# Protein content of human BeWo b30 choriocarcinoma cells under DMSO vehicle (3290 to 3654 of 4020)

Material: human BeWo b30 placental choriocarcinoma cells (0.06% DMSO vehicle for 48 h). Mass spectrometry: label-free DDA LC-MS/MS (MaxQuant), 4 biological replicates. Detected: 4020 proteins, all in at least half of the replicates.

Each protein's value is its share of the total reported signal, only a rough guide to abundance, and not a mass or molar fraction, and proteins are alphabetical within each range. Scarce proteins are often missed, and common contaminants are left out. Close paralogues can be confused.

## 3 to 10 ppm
- AADACL4 [Q5VUY2]
- ABCB10 [Q9NRK6]
- ABHD14B [Q96IU4]
- ABHD6 [Q9BV23]
- ABI2 [Q9NYB9]
- ABRAXAS2 [Q15018]
- ACSS2 [Q9NR19]
- ADAM15 [Q13444]
- AFAP1 [Q8N556]
- AFF4 [Q9UHB7]
- AJUBA [Q96IF1]
- AMD1 [P17707]
- ANKLE2 [Q86XL3]
- ANKRD39 [Q53RE8]
- ANKS1A [Q92625]
- ANKZF1 [Q9H8Y5]
- ANO10 [Q9NW15]
- ANXA8 [P13928]
- AP1M2 [Q9Y6Q5]
- AP1S1 [P61966]
- ARFGAP3 [Q9NP61]
- ARG2 [P78540]
- ARHGAP18 [Q8N392]
- ARID1B [Q8NFD5]
- ARK2N [Q96B23]
- ARPIN [Q7Z6K5]
- ASAH1 [Q13510]
- ASRGL1 [Q7L266]
- ATAD1 [Q8NBU5]
- ATF6 [P18850]
- ATN1 [P54259]
- ATP6AP2 [O75787]
- ATP6V0D1 [P61421]
- ATP6V1H [Q9UI12]
- BAD [Q92934]
- BAG4 [O95429]
- BCAR1 [P56945]
- BEND3 [Q5T5X7]
- BLOC1S3 [Q6QNY0]
- BLTP3B [A0JNW5]
- BOP1 [Q14137]
- BORCS6 [Q96GS4]
- BPTF [Q12830]
- BTAF1 [O14981]
- C11orf68 [Q9H3H3]
- C11orf98 [E9PRG8]
- C14orf119 [Q9NWQ9]
- C1orf52 [Q8N6N3]
- C8orf33 [Q9H7E9]
- CADM4 [Q8NFZ8]
- CALCOCO1 [Q9P1Z2]
- CARMIL1 [Q5VZK9]
- CBLB [Q13191]
- CCDC136 [Q96JN2]
- CCDC186 [Q7Z3E2]
- CCDC32 [Q9BV29]
- CCDC91 [Q7Z6B0]
- CDC123 [O75794]
- CDC40 [O60508]
- CDC42EP5 [Q6NZY7]
- CDH5 [P33151]
- CDKAL1 [Q5VV42]
- CDKN2AIP [Q9NXV6]
- CDYL [Q9Y232]
- CENPK [Q9BS16]
- CEP85L [Q5SZL2]
- CFAP20 [Q9Y6A4]
- CHRAC1 [Q9NRG0]
- CHST14 [Q8NCH0]
- CIAO2A [Q9H5X1]
- CLCC1 [Q96S66]
- CLSPN [Q9HAW4]
- CNTNAP2 [Q9UHC6]
- COMMD10 [Q9Y6G5]
- CPT2 [P23786]
- CREBBP [Q92793]
- CRTC2 [Q53ET0]
- CRYBG3 [Q68DQ2]
- CSF2RA [P15509]
- CSTF1 [Q05048]
- CSTF3 [Q12996]
- CUL2 [Q13617]
- CUL4A [Q13619]
- DDX10 [Q13206]
- DDX41 [Q9UJV9]
- DERA [Q9Y315]
- DERPC [P0CG12]
- DHODH [Q02127]
- DHPS [P49366]
- DHRS7 [Q9Y394]
- DHTKD1 [Q96HY7]
- DNAJB14 [Q8TBM8]
- DNMT3A [Q9Y6K1]
- DPH6 [Q7L8W6]
- DSC2 [Q02487]
- DSN1 [Q9H410]
- DUS3L [Q96G46]
- ECHDC1 [Q9NTX5]
- ECSIT [Q9BQ95]
- EIF4A2 [Q14240]
- EIF4E2 [O60573]
- EPHB4 [P54760]
- EPHX1 [P07099]
- EPN2 [O95208]
- ERC2 [O15083]
- ERICH1 [Q86X53]
- ERMP1 [Q7Z2K6]
- ETV6 [P41212]
- EXD2 [Q9NVH0]
- EXOC7 [Q9UPT5]
- EXOC8 [Q8IYI6]
- EXOSC8 [Q96B26]
- FAM234A [Q9H0X4]
- FAM76B [Q5HYJ3]
- FAM89A [Q96GI7]
- FANCD2 [Q9BXW9]
- FAR1 [Q8WVX9]
- FASTKD2 [Q9NYY8]
- FBH1 [Q8NFZ0]
- FBXO30 [Q8TB52]
- FDX2 [Q6P4F2]
- FECH [P22830]
- FEZ2 [Q9UHY8]
- FHL3 [Q13643]
- FIS1 [Q9Y3D6]
- FMNL2 [Q96PY5]
- FMR1 [Q06787]
- FOXK2 [Q01167]
- FPGT [O14772]
- GALNS [P34059]
- GALNT2 [Q10471]
- GAMT [Q14353]
- GBF1 [Q92538]
- GCC1 [Q96CN9]
- GCFC2 [P16383]
- GINS1 [Q14691]
- GIPC1 [O14908]
- GLG1 [Q92896]
- GMDS [O60547]
- GMEB1 [Q9Y692]
- GMEB2 [Q9UKD1]
- GMPPB [Q9Y5P6]
- GNA11 [P29992]
- GNPDA1 [P46926]
- GOLGA1 [Q92805]
- GOSR1 [O95249]
- GPATCH2 [Q9NW75]
- GPN1 [Q9HCN4]
- GPRIN1 [Q7Z2K8]
- GREB1L [Q9C091]
- GTF3C1 [Q12789]
- GTF3C2 [Q8WUA4]
- GTF3C3 [Q9Y5Q9]
- HECTD4 [Q9Y4D8]
- HERC1 [Q15751]
- HIC2 [Q96JB3]
- HIF1AN [Q9NWT6]
- HINT3 [Q9NQE9]
- HNRNPUL2 [Q1KMD3]
- HOMER3 [Q9NSC5]
- HSPA4L [O95757]
- HTRA2 [O43464]
- IGF1R [P08069]
- ING4 [Q9UNL4]
- ITPK1 [Q13572]
- JAGN1 [Q8N5M9]
- KAT7 [O95251]
- KDF1 [Q8NAX2]
- KIAA1328 [Q86T90]
- KIF21A [Q7Z4S6]
- KIN [O60870]
- KSR1 [Q8IVT5]
- LAMTOR2 [Q9Y2Q5]
- LEMD3 [Q9Y2U8]
- LNPEP [Q9UIQ6]
- LRBA [P50851]
- LRIF1 [Q5T3J3]
- LSS [P48449]
- LYRM4 [Q9HD34]
- MALSU1 [Q96EH3]
- MAN1A2 [O60476]
- MAN2A1 [Q16706]
- MANBAL [Q9NQG1]
- MAP7D1 [Q3KQU3]
- MCAM [P43121]
- MED26 [O95402]
- METTL1 [Q9UBP6]
- METTL14 [Q9HCE5]
- MICU1 [Q9BPX6]
- MLLT10 [P55197]
- MOB4 [Q9Y3A3]
- MOCS2 [O96007]
- MORF4L1 [Q9UBU8]
- MRI1 [Q9BV20]
- MRPL45 [Q9BRJ2]
- MRPS10 [P82664]
- MRPS24 [Q96EL2]
- MSTO1 [Q9BUK6]
- MVD [P53602]
- MYH11 [P35749]
- MYO1A [Q9UBC5]
- MYO9B [Q13459]
- NCKAP1 [Q9Y2A7]
- NDUFA13 [Q9P0J0]
- NDUFC2 [O95298]
- NFATC2 [Q13469]
- NFKB1 [P19838]
- NGRN [Q9NPE2]
- NHERF2 [Q15599]
- NKAPD1 [Q6ZUT1]
- NLRP10 [Q86W26]
- NNT [Q13423]
- NOL10 [Q9BSC4]
- NOL11 [Q9H8H0]
- NOL3 [O60936]
- NOP53 [Q9NZM5]
- NQO1 [Y-FGCZCont00197]
- NR2C2AP [Q86WQ0]
- NRBF2 [Q96F24]
- NSMCE1 [Q8WV22]
- NUDT2 [P50583]
- NVL [O15381]
- OPTN [Q96CV9]
- OSBPL11 [Q9BXB4]
- OVCA2 [Q8WZ82]
- P3H2 [Q8IVL5]
- PAK1IP1 [Q9NWT1]
- PARG [Q86W56]
- PATL1 [Q86TB9]
- PC [P11498]
- PCBP3 [P57721]
- PDCL [Q13371]
- PDPK1 [O15530]
- PDS5B [Q9NTI5]
- PELP1 [Q8IZL8]
- PHACTR2 [O75167]
- PHC1 [P78364]
- PHC3 [Q8NDX5]
- PHF10 [Q8WUB8]
- PHF14 [O94880]
- PHKB [Q93100]
- PHLDB2 [Q86SQ0]
- PIK3C2B [O00750]
- PLBD1 [Q6P4A8]
- PLCH1 [Q4KWH8]
- PLEKHO2 [Q8TD55]
- PLOD1 [Q02809]
- PLOD2 [O00469]
- POLB [P06746]
- POLD1 [P28340]
- POLD2 [P49005]
- POLD3 [Q15054]
- POLR2G [P62487]
- POLR2M [P0CAP2]
- POLR3F [Q9H1D9]
- PRIM2 [P49643]
- PRKAA1 [Q13131]
- PRKAB1 [Q9Y478]
- PRKAR1A [P10644]
- PTK2 [Q05397]
- PUM2 [Q8TB72]
- PVR [P15151]
- PYCR2 [Q96C36]
- RAB11FIP4 [Q86YS3]
- RAB8B [Q92930]
- RABEP2 [Q9H5N1]
- RASSF8 [Q8NHQ8]
- RB1CC1 [Q8TDY2]
- RBM47 [A0AV96]
- RCL1 [Q9Y2P8]
- RCOR3 [Q9P2K3]
- RFC1 [P35251]
- RFC3 [P40938]
- RFK [Q969G6]
- RFX1 [P22670]
- RGPD3 [A6NKT7]
- RHOT2 [Q8IXI1]
- RHOU [Q7L0Q8]
- RIOK1 [Q9BRS2]
- RIOX2 [Q8IUF8]
- RNASEH2A [O75792]
- RNF220 [Q5VTB9]
- RNF25 [Q96BH1]
- RNMT [O43148]
- RO60 [P10155]
- RRP12 [Q5JTH9]
- RRP9 [O43818]
- SAMHD1 [Q9Y3Z3]
- SAP130 [Q9H0E3]
- SBNO1 [A3KN83]
- SCLY [Q96I15]
- SCNM1 [Q9BWG6]
- SEC24A [O95486]
- SEMA3G [Q9NS98]
- SEPTIN10 [Q9P0V9]
- SETD7 [Q8WTS6]
- SGPP1 [Q9BX95]
- SGTB [Q96EQ0]
- SH2D4A [Q9H788]
- SHC1 [P29353]
- SIGIRR [Q6IA17]
- SIPA1L1 [O43166]
- SKIC3 [Q6PGP7]
- SKP2 [Q13309]
- SLC11A2 [P49281]
- SLC12A3 [P55017]
- SLC12A9 [Q9BXP2]
- SLC25A11 [Q02978]
- SLC38A1 [Q9H2H9]
- SMCHD1 [A6NHR9]
- SRSF8 [Q9BRL6]
- SS18L2 [Q9UHA2]
- STXBP1 [P61764]
- SUZ12 [Q15022]
- TARBP2 [Q15633]
- TASOR2 [Q5VWN6]
- TBC1D10A [Q9BXI6]
- TBC1D15 [Q8TC07]
- TCHH [Q07283]
- TEX264 [Q9Y6I9]
- TFIP11 [Q9UBB9]
- THOC5 [Q13769]
- TINAGL1 [Q9GZM7]
- TMED8 [Q6PL24]
- TMEM41B [Q5BJD5]
- TMEM87A [Q8NBN3]
- TOMM20 [Q15388]
- TRIP4 [Q15650]
- TRMT1L [Q7Z2T5]
- TRUB1 [Q8WWH5]
- TSC1 [Q92574]
- TSC22D4 [Q9Y3Q8]
- TUBB2A [Q13885]
- UBE2O [Q9C0C9]
- UBE2Q1 [Q7Z7E8]
- UFSP2 [Q9NUQ7]
- UNC119B [A6NIH7]
- UNC45A [Q9H3U1]
- UPRT [Q96BW1]
- USF2 [Q15853]
- USP8 [P40818]
- UTP18 [Q9Y5J1]
- UTP4 [Q969X6]
- VPS37B [Q9H9H4]
- VPS72 [Q15906]
- WASH3P [C4AMC7]
- WBP2 [Q969T9]
- WDR36 [Q8NI36]
- WDR82 [Q6UXN9]
- XYLB [O75191]
- YEATS4 [O95619]
- YIPF5 [Q969M3]
- ZBED1 [O96006]
- ZBTB10 [Q96DT7]
- ZC3HC1 [Q86WB0]
- ZDHHC5 [Q9C0B5]
- ZMYM2 [Q9UBW7]
- ZNF106 [Q9H2Y7]
- ZNF131 [P52739]
- ZNF320 [A2RRD8]
- ZNF346 [Q9UL40]
- ZNF597 [Q96LX8]
- ZNF598 [Q86UK7]
- ZNHIT3 [Q15649]
- ZW10 [O43264]